## NUDT12 – NAD-capped RNA hydrolase NUDT12, Homo sapiens

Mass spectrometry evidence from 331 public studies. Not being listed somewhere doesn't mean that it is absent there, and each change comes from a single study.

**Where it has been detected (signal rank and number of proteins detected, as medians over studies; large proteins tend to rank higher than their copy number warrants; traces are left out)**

• Flp-In 293 cells [#1200 of 7700 (1 study)]
• THP-1 macrophages (Homo sapiens with Vaccinia virus) [#1600 of 7200 (1 study)]
• hepatocyte spheroids [#1200 of 3100 (1 study)]
• urothelial cells [#1900 of 7500 (1 study)]
• urothelial cells (Homo sapiens with BK polyomavirus) [#1900 of 7500 (1 study)]
• cultured breast cell line [#1900 of 6900 (1 study)]
• MEL202 R625G-DEG cells [#2000 of 7900 (1 study)]
• Ewing sarcoma cells [#2100 of 7300 (1 study)]
• iPSC-derived neuronal cells [#2200 of 7600 (1 study)]
• differentiated neural progenitor cells [#2000 of 5900 (1 study)]
• intestinal epithelial cell monolayers [#2000 of 5500 (1 study)]
• pancreatic islets [#2100 of 5800 (2 studies, 1700 to 2500)]
• stratum corneum [#1700 of 3500 (1 study)]
• MCF7 and T47D cells [#2400 of 7400 (1 study)]
• kidney tubulointerstitium [#2400 of 6800 (1 study)]
• liver spheroids [#2300 of 5900 (1 study)]
• sperm [#2400 of 6800 (2 studies, 1700 to 3200)]
• HEK293 Flp-In cells [#2800 of 8400 (1 study)]
• KCNR cells [#2900 of 8700 (1 study)]
• iPSC-derived cardiac cells [#2600 of 6800 (1 study)]
• synovial membrane [#2600 of 7000 (1 study)]
• induced hepatocytes [#2500 of 5900 (1 study)]
• Mast97 cells [#3000 of 8700 (1 study)]
• renal proximal tubular epithelial cells [#2800 of 7500 (1 study)]
• renal proximal tubular epithelial cells (Homo sapiens with BK polyomavirus) [#2800 of 7500 (1 study)]
• MAST109 cells [#3100 of 8700 (1 study)]
• iPSC-derived neural cells [#3000 of 8300 (1 study)]
• cerebral organoids [#2900 of 7500 (3 studies, 2800 to 3800)]
• melanoma cells [#2900 of 7400 (1 study)]
• colon cancer cells [#2600 of 6100 (1 study)]
• Caco-2 cells [#2800 of 7100 (2 studies, 880 to 4700)]
• kidney [#2500 of 5400 (2 studies, 1900 to 3100)]
• brain organoids (Homo sapiens with Oropouche virus) [#2500 of 5200 (1 study)]
• HEK293T cells (Homo sapiens with Severe acute respiratory syndrome coronavirus 2) [#2500 of 5200 (1 study)]
• heart left ventricle [#2900 of 6800 (2 studies, 2000 to 3700)]
• proximal tubular epithelial cells [#2800 of 6400 (1 study)]
• retinal pigment epithelium [#3000 of 7100 (1 study)]
• bladder cancer cell lines [#2500 of 4900 (1 study)]
• pancreatic neuroendocrine neoplasm [#3000 of 7000 (1 study)]
• embryonic stem cells [#3400 of 9000 (3 studies, 2800 to 4400)]
• HAP1 cells [#3000 of 7100 (9 studies, middle half 2100 to 3200)]
• mammary epithelial and breast cancer cell lines [#2400 of 4300 (1 study)]
• primary hepatocytes [#2700 of 5400 (2 studies, 2300 to 3100)]
• kidney cortex [#2900 of 6200 (1 study)]
• T-REx-293 cells [#3500 of 8900 (1 study)]
• GP2d cells [#2900 of 6200 (1 study)]
• pheochromocytoma cells [#2200 of 3600 (1 study)]
• MEG-01 cells [#3200 of 7400 (1 study)]
• GSC456 glioblastoma stem cells [#3100 of 7000 (1 study)]
• Huh7 cells (Homo sapiens with MERS coronavirus) [#3100 of 6900 (1 study)]
• cardiac organoids [#3200 of 6600 (1 study)]
• NCI-H2030 cells [#3500 of 7900 (1 study)]
• H460 cells [#3200 of 6500 (1 study)]
• breast tumor [#3300 of 6700 (1 study)]
• cortical organoids [#2600 of 4100 (2 studies, 2200 to 3000)]
• HEK293T cells [#3200 of 6400 (26 studies, middle half 2500 to 3600)]
• naive pluripotent stem cells [#2700 of 4300 (1 study)]
• mammary xenograft tumor (Homo sapiens with Mus musculus) [#3700 of 8100 (1 study)]
• white matter [#3400 of 6900 (1 study)]
• exocrine pancreas [#3100 of 5800 (2 studies, 2900 to 3300)]
• embryoid bodies [#3500 of 7200 (1 study)]
• nasal epithelium ALI culture [#2700 of 4300 (1 study)]
• T47D cells [#3100 of 5900 (3 studies, 2800 to 3400)]
• A431 cells [#3600 of 7900 (1 study)]
• intestinal organoid monolayers (Homo sapiens with microbial community) [#3300 of 6300 (1 study)]
• kidney tubular epithelial cells [#4000 of 9200 (1 study)]
• hepatocytes [#2800 of 4500 (3 studies, 1200 to 3400)]
• mesangial cells [#3400 of 6800 (1 study)]
• pancreatic duct-like organoids [#3000 of 5200 (2 studies, 2900 to 3000)]
• nasal epithelium ALI culture (Homo sapiens with Severe acute respiratory syndrome coronavirus 2) [#2700 of 4300 (1 study)]
• pluripotent stem cells [#3100 of 5600 (1 study)]
• prefrontal cortex [#3900 of 8500 (1 study)]
• Ishikawa cells [#3500 of 6800 (1 study)]
• A549-ACE2 cells (Homo sapiens with Severe acute respiratory syndrome coronavirus 2) [#3000 of 5200 (1 study)]
• bone marrow plasma cells [#3300 of 5900 (1 study)]
• OVCAR-3 cells [#3900 of 8700 (2 studies, 3900 to 4000)]
• liver [#3000 of 5100 (9 studies, middle half 2500 to 3600)]
• iPSC-derived cardiomyocytes [#3900 of 8600 (2 studies, 3300 to 4600)]
• SK-MEL-147 cells [#3800 of 8000 (1 study)]
• limbal epithelial stem cells [#2700 of 4100 (1 study)]
• Huh7 cells (Homo sapiens with SARS coronavirus) [#3400 of 6500 (1 study)]
• cancer-associated fibroblasts [#3400 of 6400 (1 study)]
• valve interstitial cells [#3700 of 7600 (1 study)]
• MIA PaCa-2 cells [#3400 of 6100 (5 studies, 3000 to 5800)]
• lung tumor [#3600 of 6800 (2 studies, 3100 to 4100)]
• neural progenitor cells [#3700 of 7300 (3 studies, 3100 to 4400)]
• stem cell-derived cerebral organoids [#3200 of 5600 (1 study)]
• HEK293 cells [#3600 of 7100 (24 studies, middle half 2800 to 4100)]
• patient-derived tumoroids [#3500 of 6600 (1 study)]
• brain [#3500 of 6300 (1 study)]
• telencephalic organoids [#3300 of 5900 (1 study)]
• mesenchymal stem cells [#3400 of 6300 (1 study)]
• SH-SY5Y cells [#4000 of 8400 (9 studies, middle half 3500 to 4300)]
• kidney tubules [#3100 of 5000 (1 study)]
• subcutaneous adipose tissue [#2700 of 3900 (1 study)]
• colon goblet cells [#3600 of 6800 (1 study)]
• HCT116 cells [#3700 of 7000 (14 studies, middle half 3100 to 3900)]
• RPE1 cells [#3200 of 5100 (2 studies, 2500 to 3800)]
• A549-ACE2 cells [#3200 of 5100 (1 study)]
• fibroblasts [#3600 of 6800 (1 study)]
• cancer cell lines [#3700 of 6900 (2 studies, 3000 to 4500)]
• A-498 cells [#3800 of 7400 (1 study)]
• K562 cells [#3800 of 7300 (13 studies, middle half 3100 to 4600)]
• LNCaP cells [#4000 of 7700 (2 studies, 3300 to 4600)]
• pancreatic cancer cells [#3800 of 7000 (2 studies, 3200 to 4400)]
• iPSC-derived retinal pigment epithelium [#4000 of 7600 (1 study)]
• SKOV3-IP1 cells [#3600 of 6300 (1 study)]
• transplanted colon organoids [#3800 of 6700 (1 study)]
• HT-1080 cells [#4300 of 8500 (2 studies, 3800 to 4700)]
• Huh7 cells [#4100 of 7900 (6 studies, 3000 to 5100)]
• bronchial epithelial cells (Homo sapiens with Severe acute respiratory syndrome coronavirus 2) [#3400 of 5400 (1 study)]
• COR-L24 cells [#4300 of 8500 (1 study)]
• BT-549 cells [#4000 of 7200 (2 studies, 3900 to 4100)]
• pancreas [#3400 of 5500 (2 studies, 3100 to 3800)]
• MCF-7 cells [#4000 of 7300 (12 studies, middle half 3100 to 4400)]
• enteroids [#3700 of 6300 (1 study)]
• HT-29 cells [#4500 of 9100 (3 studies, 4400 to 5600)]
• Merkel cell carcinoma xenograft tumor (Homo sapiens with Mus musculus) [#4900 of 11000 (1 study)]
• A375 cells [#4200 of 8100 (3 studies, 3900 to 4700)]
• HFFF-TERT fibroblasts [#3600 of 5700 (1 study)]
• colorectal cancer organoids [#3800 of 6400 (1 study)]
• iPSC-derived neurons [#3900 of 6800 (2 studies, 3700 to 4100)]
• SEM cells [#4300 of 8100 (1 study)]
• PC-3 cells [#4400 of 8300 (2 studies, 3800 to 4900)]
• jejunal enterocytes [#3800 of 6200 (1 study)]
• fibroblasts (Homo sapiens with Human betaherpesvirus 5) [#4000 of 6900 (1 study)]
• HFFF-TERT fibroblasts (Homo sapiens with Vaccinia virus) [#3700 of 5800 (1 study)]
• Calu-3 cells (Homo sapiens with Severe acute respiratory syndrome coronavirus 2) [#4200 of 7400 (3 studies, 3300 to 4700)]
• 293T cells [#4200 of 7600 (1 study)]
• Huh7 cells (Homo sapiens with Severe acute respiratory syndrome coronavirus 2) [#4200 of 7600 (1 study)]
• iPSC-derived macrophages [#4700 of 9100 (1 study)]
• HaCaT cells (Homo sapiens with Human alphaherpesvirus 1) [#3700 of 5800 (1 study)]
• 293T cells (Homo sapiens with Severe acute respiratory syndrome coronavirus 2) [#4300 of 7600 (1 study)]
• HaCaT cells [#3700 of 5800 (1 study)]
• anterior lens capsule [#3600 of 5500 (1 study)]
• midbrain organoids [#3900 of 6300 (1 study)]
• WM239A cells [#4200 of 7200 (1 study)]
• articular chondrocytes [#4200 of 7200 (1 study)]
• LS1034 cells [#4400 of 7900 (1 study)]
• soleus muscle [#3800 of 5800 (1 study)]
• hTERT RPE-1 cells [#4400 of 7800 (2 studies, 3700 to 5000)]
• tumor pericytes [#3800 of 5600 (1 study)]
• QBI-293 cells [#4200 of 7000 (1 study)]
• ARPE-19 cells [#4600 of 8300 (1 study)]
• Calu-3 cells [#4400 of 7400 (2 studies, 4100 to 4700)]
• SKM-1 cells [#4000 of 6000 (1 study)]
• RKO cells [#4300 of 7100 (2 studies, 4000 to 4600)]
• medulloblastoma [#4600 of 8200 (1 study)]
• medulloblastoma tumor [#4700 of 8300 (1 study)]
• foreskin fibroblasts [#4400 of 7200 (1 study)]
• induced pluripotent stem cells [#4600 of 7900 (8 studies, middle half 3300 to 4900)]
• MFM223 and MDA-MB-231 cells [#4300 of 6900 (1 study)]
• MDA-MB-468 cells [#4900 of 8800 (2 studies, 4400 to 5400)]
• SK-MEL-28 cells [#5400 of 11000 (1 study)]
• lung [#5200 of 9800 (2 studies, 4500 to 5800)]
• SK-MEL-2 cells [#4200 of 6600 (1 study)]
• LM2 cells [#4500 of 7400 (1 study)]
• testis [#4000 of 5700 (1 study)]
• adrenal gland [#4200 of 6300 (1 study)]
• hESC-derived organoids [#4500 of 7200 (1 study)]
• MDA-MB-231 cells [#5100 of 9400 (3 studies, 4100 to 5500)]
• D283 Med cells [#5200 of 9600 (1 study)]
• iPS cells [#4500 of 7100 (2 studies, 3000 to 6000)]
• LNCaP AI cells [#4400 of 6700 (1 study)]
• giant cell tumor of bone cells [#4500 of 7000 (1 study)]
• prostate cancer organoids [#4500 of 7100 (1 study)]
• iPSC-derived astrocytes (Homo sapiens with JC polyomavirus) [#4700 of 7600 (1 study)]
• THP-1 cells [#4300 of 6200 (4 studies, 4000 to 4300)]
• jejunal mucosa [#4300 of 6400 (1 study)]
• BLM cells [#4800 of 7700 (1 study)]
• bone marrow mesenchymal stem cells [#4600 of 7100 (1 study)]
• TT cells [#4900 of 8100 (1 study)]
• SNU-C5 cells (Homo sapiens with Escherichia coli) [#5300 of 9100 (1 study)]
• LPS141 cells [#4500 of 6600 (1 study)]
• Caco-2 cells (Homo sapiens with Severe acute respiratory syndrome coronavirus 2) [#4800 of 7400 (1 study)]
• MCF10A cells [#5100 of 8400 (2 studies, 4200 to 6000)]
• glioblastoma cells [#5200 of 8700 (2 studies, 4100 to 6300)]
• A673 cells [#4400 of 6300 (1 study)]
• SNU-C5 cells [#5000 of 8000 (1 study)]
• iPSC-derived dopaminergic neurons [#5300 of 8800 (1 study)]
• iPSC-derived midbrain progenitor cells [#4600 of 6700 (1 study)]
• colorectal tumor [#5700 of 10000 (1 study)]
• jejunal enteroids [#4700 of 6700 (1 study)]
• colon organoids [#4900 of 7500 (1 study)]
• induced neurons [#5000 of 7600 (3 studies, 2400 to 5200)]
• 1321N1 cells [#6000 of 11000 (1 study)]
• Flp-In T-REx 293 cells [#5300 of 8300 (1 study)]
• osteoblasts [#4900 of 7100 (1 study)]
• cultured cancer cells [#5300 of 8300 (1 study)]
• KBM-7 cells [#5100 of 7500 (1 study)]
• LS180 cells [#6100 of 11000 (1 study)]
• SUM159PT cells [#5000 of 7200 (1 study)]
• NCI-H1975 cells [#5300 of 7900 (1 study)]
• HMC3 cells [#5500 of 8200 (1 study)]
• HFFF-TERT fibroblasts (Homo sapiens with Human betaherpesvirus 5) [#5400 of 7800 (1 study)]
• A549 cells [#5700 of 8700 (2 studies, 5200 to 6200)]
• NCI-H660 cells [#6000 of 9500 (1 study)]
• PANC-1 cells [#5800 of 8500 (2 studies, 5700 to 5900)]

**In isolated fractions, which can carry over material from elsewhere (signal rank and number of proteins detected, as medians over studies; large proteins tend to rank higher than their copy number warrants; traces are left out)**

• cerebral cortex, sarkosyl-insoluble fraction [#260 of 1800 (1 study)]
• HEK293T cells, REEP5-positive ER membrane vesicles [#700 of 3700 (1 study)]
• HEK293T cells, microsomes [#950 of 6400 (1 study)]
• angular gyrus, sarkosyl-insoluble fraction [#2200 of 7500 (1 study)]

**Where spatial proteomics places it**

• cytosol [NCI-H727 cells]
• centrosome [HEK293 cells]
• cytosol, including cytoskeleton [U251 cells]
• endoplasmic reticulum (UniProt gives cytoplasm and peroxisome) [HEK293 cells]
• peroxisome [iNeurons]

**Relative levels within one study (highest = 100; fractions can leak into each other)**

• autonomic ganglia cancer cell lines 100, biliary tract cancer cell lines 77, soft tissue cancer cell lines 61, prostate cancer cell lines 54, down to haematopoietic and lymphoid cancer cell lines 21
• LCC2 cells 100, MCF7 cells 72, SK-BR-3 cells 58, HCC1569 cells 53, down to HCC1937 cells 32
• T47D cells 100, HCC1419 cells 82, MCF7 cells 46, CAL-51 cells 45, down to SUM149PT cells 18
• SUM185PE cells 100, MDA-MB-453 cells 68, HCC2157 cells 61, MDA-MB-468 cells 59, down to HCC1937 cells 38
• SEM cells 100, COG-LL-402h cells 70, Kasumi-2 cells 54, CCRF-SB cells 49, down to REH cells 10
• COR-L24 cells 100, TT cells 66, KYSE-270 cells 6, SU.86.86 cells 2
• HEK293T cells 100, SK-N-AS cells 50, Jurkat cells 28, CAL-33 cells 18
• HEK293T cells 100, HCT116 cells 79, RPE1 cells 50, U2OS cells 25
• SNU-387 cells 100, Huh7 cells 52, HuH-1 cells 47, HLE cells 45, down to HuH-6 cells 21
• SK-MEL-2 cells 100, K562 cells 82, MCF7 cells 73, NCI-H2030 cells 70, down to NCI-H1975 cells 24
• MIA PaCa-2 cells 100, HPAC cells 34, Panc 10.05 cells 26, PANC-1 cells 23, down to AsPC-1 cells 20
• SNU-387 cells 100, PH5CH-LTm cells 56, Huh7 cells 52, HuH-1 cells 47, down to Huh-6 cells 21
• fractions of neural stem cells: cytosol 100, whole 79, nucleus 47
• fractions of HEK293T cells: SEC61b-positive ER membrane vesicles 100, microsomes 60, whole 42

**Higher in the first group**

• human 1BR3-hTERT immortalized fibroblasts; 6 Gy irradiation (48 h) vs untreated, in PBRM1 knockout cells: 1.8-fold (n=2)
• primary B cells isolated from human peripheral blood and cultured; EBV infection (2 days) vs uninfected: 1.5-fold (n=3)
• primary B cells isolated from human peripheral blood and cultured; EBV infection (4 days) vs uninfected: 2.8-fold (n=3)
• primary B cells isolated from human peripheral blood and cultured; EBV infection (7 days) vs uninfected: 3.4-fold (n=3)
• primary B cells isolated from human peripheral blood and cultured; EBV infection (14 days) vs uninfected: 3.4-fold (n=3)
• primary B cells isolated from human peripheral blood and cultured; EBV infection (28 days) vs uninfected: 2.5-fold (n=3)
• primary normal human bronchial epithelial cells (NHBE) grown in culture; DZNep vs vehicle, SARS-CoV infected: 1.7-fold (n=6)
• primary normal human bronchial epithelial cells (NHBE) grown in culture; SARS-CoV-2 infection vs mock, both vehicle-treated: 1.6-fold (n=6)
• human neocortex-derived neuroepithelial stem cell cultures; 60 days of differentiation vs undifferentiated stem cells: 2.3-fold (n=3)
• human neocortex-derived neuroepithelial stem cell cultures; 90 days of differentiation vs undifferentiated stem cells: 2.6-fold (n=3)
• human neocortex-derived neuroepithelial stem cell cultures; 120 days of differentiation vs undifferentiated stem cells: 2.9-fold (n=2)
• induced hepatocytes differentiated from human iPSCs in culture vs human induced pluripotent stem cells; induced hepatocytes vs iPSCs, both control: 1.5-fold (n=5)
• H9 human embryonic stem cells differentiating into induced neurons by NGN2 induction; day 2 vs day 0 of neuronal differentiation: 1.4-fold (n=2)
• human iPSC-derived cells carrying doxycycline-inducible NGN2, cultured feeder-free; day 7 of neuronal induction vs undifferentiated iPSCs: 1.7-fold (n=3)
• human induced pluripotent stem cells 201B7 vs human dermal fibroblasts HDF1388 in culture; iPSC 201B7 vs parental dermal fibroblasts: 2.8-fold (n=3)
• human Ff-I01 iPSCs differentiated into hepatocyte-like cells in 2D culture; day 17 of differentiation vs day 0 iPSCs: 1.5-fold (n=2)
• human K029A melanoma cells; chronic BRAF-inhibitor resistant vs parental, both DMSO-treated: 1.3-fold (n=3)
• human LX-2 hepatic stellate cell line lysates; TGF-β1 vs untreated: 1.7-fold (n=6)
• FACS-sorted green-labelled human M1B26 cells (transformed MCF10A derivative) vs FACS-sorted red-labelled human MCF10A breast epithelial cells; transformed M1B26 cells vs MCF10A cells: 1.8-fold (n=5)
• human MCF-7 breast cancer cells FACS-sorted from 3D spheroids; co-culture with neural progenitor cells vs spheroids alone: 1.7-fold (n=4)
• human MDA-MB-231 triple-negative breast cancer cells; radioresistant vs parental (radiosensitive): 2.8-fold (n=3)
• primary human myotubes differentiated in culture from skeletal muscle myoblasts in serum-free medium; day 10 vs day 1 of differentiation, without IGF1: 2.2-fold (n=4)
• pancreatic cells differentiated in vitro from human embryonic stem cell line HUES8; day 59 duct-like organoids vs day 13 pancreatic progenitors: 1.6-fold (n=3)
• human ReNcell neural stem cells differentiated into neurons; day 3 vs day 0 of neuronal induction, 2D culture: 1.4-fold (n=2)
• human ReNcell neural stem cells differentiated into neurons; day 8 vs day 0 of neuronal induction, 2D culture: 2.1-fold (n=2)
• human ReNcell neural stem cells differentiated into neurons; day 18 vs day 0 of neuronal induction, 2D culture: 1.8-fold (n=2)

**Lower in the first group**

• human 22Rv1 prostate cancer cells vs human RWPE-1 benign prostate epithelial cells; 22Rv1 prostate cancer cells vs benign RWPE-1 cells, both in MEM: quantified only in RWPE-1 MEM (n=3)
• BRAF-inhibitor-resistant human A375R melanoma cells selected with PLX4032 vs human A375 melanoma cells; BRAF-inhibitor-resistant A375R vs parental A375, both DMSO-treated: 1.5-fold (n=4)
• extracellular vesicles isolated from human amniotic fluid; term vs second trimester gestation: quantified only in Second trimester (n=6)
• human ASC/TERT1 adipose-derived mesenchymal stem cells carrying an empty vector; osteogenic induction for 14 days vs growth medium (day 0), mock control cells: 1.5-fold (n=3)
• human Calu-3 lung adenocarcinoma cells; alpha variant SARS-CoV-2 (7 days) vs not infected: 1.4-fold (n=3)
• cultured human cells; FBL knockdown vs scrambled control, 48 h: 1.6-fold (n=3)
• cultured human cells; FBL knockdown vs scrambled control, 96 h: 1.4-fold (n=3)
• human HEK293T cells; chronic heat stress 39 °C for 1 day vs 37 °C, wild type: 1.7-fold (n=3)
• human HEK293T cells; chronic heat stress 39 °C for 4 days vs 37 °C, wild type: 1.6-fold (n=3)
• human HEK293T cells; chronic heat stress 39 °C for 4 days vs 37 °C, Hsp90α knockout: 1.9-fold (n=3)
• human HEK293T cells; chronic heat stress 39 °C for 4 days vs 37 °C, Hsp90β knockout: 1.7-fold (n=3)
• human HT29 colorectal cancer cells; PHD2 and GSTP1 double knockout vs control: 1.5-fold (n=3)
• human induced pluripotent stem cells differentiated into keratinocytes in culture; passage 0 vs day 17 of differentiation: 1.8-fold (n=5)
• human Ff-I01 iPSCs differentiated into hepatocyte-like cells in 2D culture; day 7 of differentiation vs day 0 iPSCs: 1.6-fold (n=3)
• human Ff-I01 iPSCs differentiated into hepatocyte-like cells in 2D culture; day 9 of differentiation vs day 0 iPSCs: 1.9-fold (n=3)
• human Ff-I01 iPSCs differentiated into hepatocyte-like cells in 2D culture; day 11 of differentiation vs day 0 iPSCs: 1.6-fold (n=3)
• formalin-fixed paraffin-embedded liver tissue from patients with hepatocellular carcinoma; lymphocyte-rich hepatocellular carcinoma vs adjacent normal tissue: 1.8-fold (n=13)
• human LNCaP prostate cancer cells vs human RWPE-1 benign prostate epithelial cells; LNCaP prostate cancer cells vs benign RWPE-1 cells, both in MEM: 1.7-fold (n=3)
• human PaTu-8902 pancreatic cancer cells; 500 nM brequinar (7 days) vs DMSO: 1.6-fold (n=3)
• human PaTu-8902 pancreatic cancer cells; 5 uM brequinar (7 days) vs DMSO: 2.2-fold (n=3)
• human PC3 prostate cancer cells vs human RWPE-1 benign prostate epithelial cells; PC3 prostate cancer cells vs benign RWPE-1 cells, both in MEM: 2-fold (n=3)
• human RPE1 cells arrested in G1 with palbociclib; palbociclib 6 days vs 2 days: 1.3-fold (n=3)
• in vitro differentiated human SGBS adipocytes; 10 µM TCBPA vs DMSO (8 days): 2.2-fold (n=4)

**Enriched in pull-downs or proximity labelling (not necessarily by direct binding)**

• anti-FLAG pull-downs from human 293 cells transfected with FLAG-AK2 vs anti-FLAG pull-downs from human 293 cells transfected with empty vector; FLAG-AK2 pull-down vs empty vector pull-down, both SDA crosslinked in cells: 2.3-fold (n=3)
• APEX2 proximity-labelling streptavidin pull-downs from human HEK293 Flp-In T-REx cells; APEX2-ULK1 vs APEX2 alone, both with FIP200 siRNA: 2.3-fold (n=3)
• streptavidin pull-downs of biotinylated proteins from human HEK293 DPP9 knockout Flp-In T-REx cells; HA-miniTurboID-DPP9 S730A pull-down vs cells without bait, both with thapsigargin: quantified only in mTB-DPP9 S730A bait (n=2)

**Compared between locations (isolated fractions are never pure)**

• Homo sapiens CD4+ T cells; nucleus vs cytosol, resting cells: 4.3-fold lower (n=3)
• Homo sapiens CD4+ T cells; membrane/organelle fraction vs cytosol, resting cells: 3.3-fold lower (n=3)
• Homo sapiens; fibroblasts vs iPSCs: 1.5-fold lower (n=3)
• human HEK293T cells expressing cleavable epitope-tagged REEP5; microsomes vs cell lysate: 1.3-fold higher (n=3)
• human HEK293T cells expressing cleavable epitope-tagged SEC61b; microsomes vs cell lysate: 1.4-fold higher (n=3)
• human neural stem cells; nucleus vs whole cell input: 1.6-fold lower (n=4)
• human neural stem cells; nucleus vs cytosol: 1.9-fold lower (n=4)